# fumarylacetoacetase family protein (HVO_A0087) in Haloferax volcanii

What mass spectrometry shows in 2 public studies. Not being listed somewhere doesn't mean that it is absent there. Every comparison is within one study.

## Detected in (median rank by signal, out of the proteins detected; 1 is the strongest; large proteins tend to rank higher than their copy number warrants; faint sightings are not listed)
cultured cells  #1200 of 2200 (1 study)

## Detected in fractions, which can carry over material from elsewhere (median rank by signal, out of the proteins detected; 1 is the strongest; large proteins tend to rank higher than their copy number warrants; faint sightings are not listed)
cultured cells, membranes  #490 of 2200 (1 study)
cultured cells, soluble fraction  #490 of 2200 (1 study)